## Library-matched metabolites in human stool from people born by vaginal delivery who had recent antibiotic exposure

Stool from people born by vaginal delivery was extracted with methanol and analysed by reversed-phase liquid chromatography with tandem mass spectrometry in positive ion mode. The samples come from a longitudinal study in which antibiotic use before sampling was recorded. Compounds were named by matching fragmentation spectra to reference libraries, so the list covers only a small, readily matched part of the stool metabolome.

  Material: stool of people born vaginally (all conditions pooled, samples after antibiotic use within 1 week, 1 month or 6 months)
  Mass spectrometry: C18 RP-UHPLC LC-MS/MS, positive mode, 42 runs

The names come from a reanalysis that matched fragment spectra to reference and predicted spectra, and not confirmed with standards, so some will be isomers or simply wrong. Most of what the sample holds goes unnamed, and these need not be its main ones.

| metabolite | runs found in |
| --- | --- |
| Azelaic acid | 32/42 |
| Tyrosyl-proline | 12/42 |
| Tyrosine | 10/42 |
| N,N'-Diacetylcadaverine | 7/42 |
| Indolelactic acid | 4/42 |
| Tryptophan | 3/42 |

Most of the matches are amino acids or products of their microbial breakdown: tyrosine, tryptophan, the dipeptide tyrosyl-proline and indolelactic acid, a tryptophan metabolite made by gut bacteria such as bifidobacteria. N,N'-Diacetylcadaverine is an acetylated form of cadaverine, a polyamine that gut bacteria produce from lysine. Azelaic acid, a dicarboxylic acid, was matched in the most runs. Because the study is longitudinal, the runs may include repeat samples from the same people, so run counts need not reflect separate individuals.